## Cer 18:0;O3/24:1

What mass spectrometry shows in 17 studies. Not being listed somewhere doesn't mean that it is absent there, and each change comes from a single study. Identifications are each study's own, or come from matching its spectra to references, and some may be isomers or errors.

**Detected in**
liver (Mus musculus)	3 studies
skeletal muscle (Mus musculus)	2 studies
skeletal muscle (Danio rerio)	1 study
subcutaneous adipose tissue (Homo sapiens)	1 study
visceral adipose tissue (Homo sapiens)	1 study
bone (Homo sapiens)	1 study
intestinal lumen (Homo sapiens)	1 study
stool (Homo sapiens)	1 study
A375 cells (Homo sapiens)	1 study
aortic valve (Homo sapiens)	1 study
MIA PaCa-2 cells (Homo sapiens)	1 study
blood (Homo sapiens)	1 study
adrenal gland (Mus musculus)	1 study
brown adipose tissue (Mus musculus)	1 study
feces (Mus musculus)	1 study
kidney (Mus musculus)	1 study
small intestine (Mus musculus)	1 study
epididymal adipose tissue (Mus musculus)	1 study
cerebral cortex (Mus musculus)	1 study
blood plasma (Mus musculus)	1 study
heart (Mus musculus)	1 study
liver tumor (Mus musculus)	1 study
bone marrow-derived macrophages (Mus musculus)	1 study
blood serum (Rattus norvegicus)	1 study
lung (Rattus norvegicus)	1 study
liver (Rattus norvegicus)	1 study

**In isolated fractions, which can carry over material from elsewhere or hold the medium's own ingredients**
heart, mitochondria (Mus musculus)	1 study

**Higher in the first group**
tricuspid aortic valve tissue from female patients with fibro-calcific aortic valve disease; fibrotic vs mildly diseased section: 4.1-fold (n=6)
tricuspid aortic valve tissue from female patients with fibro-calcific aortic valve disease; calcific vs mildly diseased section: 3.9-fold (n=6)
tricuspid aortic valve tissue from male patients with fibro-calcific aortic valve disease; calcific vs mildly diseased section: 1.6-fold (n=8)

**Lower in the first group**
bone marrow-derived macrophages from mice; LPS plus IFNγ vs untreated: 2.2-fold (n=4)